# Condensin-2 complex subunit D3 (Ncapd3) in Rattus norvegicus

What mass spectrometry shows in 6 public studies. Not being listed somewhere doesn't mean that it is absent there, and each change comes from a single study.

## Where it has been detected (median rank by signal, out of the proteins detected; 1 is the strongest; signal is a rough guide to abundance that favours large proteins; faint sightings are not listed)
  R28 cells	no. 1500 of 4200 (1 study)
  INS-1E cells	no. 2500 of 10000 (1 study)
  astrocytes	no. 2300 of 3700 (1 study)
  thymus	no. 2600 of 3800 (1 study)
  heart primordium	no. 3800 of 7200 (1 study)
  primitive heart tube	no. 4800 of 7100 (1 study)

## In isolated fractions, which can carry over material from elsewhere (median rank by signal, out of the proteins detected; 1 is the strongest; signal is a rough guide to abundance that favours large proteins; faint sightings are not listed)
  INS-1E cells, membranes	no. 1100 of 9300 (1 study)
  INS-1E cells, nucleus	no. 2300 of 9300 (1 study)

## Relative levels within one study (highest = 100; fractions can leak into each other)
  fractions of INS-1E cells: membranes 100, nucleus 45, whole 38, cytoplasm 10

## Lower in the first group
  iE-DAP (24 h) vs untreated [rat alveolar macrophage NR8383 cells]: 1.9x (n=4)

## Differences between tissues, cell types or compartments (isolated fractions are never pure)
  cytoplasm vs total lysate [Rattus norvegicus INS-1E cells]: 5.2x lower (n=3)
  membrane fraction vs total lysate [Rattus norvegicus INS-1E cells]: 2.1x higher (n=3)